Kryptolebias marmoratus XP_017262346.1 calreticulin-like

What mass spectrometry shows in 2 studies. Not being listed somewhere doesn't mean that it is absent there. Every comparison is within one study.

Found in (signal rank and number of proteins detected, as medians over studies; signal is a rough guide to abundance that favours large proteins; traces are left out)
  liver  rank 330 of 800 (1 study)
  brain  rank 360 of 810 (1 study)
  forebrain  rank 480 of 1200 (1 study)